# V-type proton ATPase subunit F (LOC100305531), Glycine max

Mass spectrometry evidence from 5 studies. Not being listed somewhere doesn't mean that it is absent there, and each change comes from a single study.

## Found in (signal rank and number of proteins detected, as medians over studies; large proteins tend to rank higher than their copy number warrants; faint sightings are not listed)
  leaf — rank 1300 of 7200 (1 study)
  radicle — rank 1300 of 3100 (1 study)
  root — rank 1900 of 5500 (1 study)
  seed — rank 1700 of 3500 (1 study)
  alternative protein food — rank 2500 of 4300 (1 study)

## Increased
  flooding (2 days) vs non-flooded, in wild type [roots including hypocotyl of 4-day-old soybean seedlings, cultivar Enrei]: 1.5-fold (n=3)